# Endocannabinoids and related lipid mediators in fetal sheep adipose tissue under normal oxygen

Adipose tissue was collected from sheep fetuses gestated at low altitude, the normoxic controls of a high-altitude chronic hypoxia model. A targeted LC-MS/MS panel measured monoacylglycerols such as 2-arachidonoylglycerol, N-acylethanolamines such as anandamide and oleoylethanolamide, N-acylglycines and nitrated fatty acids. These lipids signal through cannabinoid and PPAR receptors and take part in energy balance and inflammation.

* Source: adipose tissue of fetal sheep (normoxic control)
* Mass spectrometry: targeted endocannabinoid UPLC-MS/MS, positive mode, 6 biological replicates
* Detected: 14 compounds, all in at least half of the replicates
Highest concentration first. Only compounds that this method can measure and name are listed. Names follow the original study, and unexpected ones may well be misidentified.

Name	Seen in
MG 18:1	6/6
MG 18:2	6/6
MG 20:4	6/6
NAE 18:1	6/6
NAE 20:4	6/6
NAE 22:6	6/6
NAGly 18:1	6/6
NAE 18:2	6/6
10-Nitrolinoleic acid	6/6
9-Nitrooleic acid	5/6
NAE 20:3	6/6
NAGly 20:4	6/6
NAE 22:4	6/6
NAE 18:3	6/6

Monoacylglycerols, chiefly the oleoyl species, greatly outnumber the N-acylethanolamines, as expected for a lipid-storing tissue. Monoacylglycerol measurements may combine the 2- and 1-acyl isomers, because 2-acylglycerols isomerize readily during handling.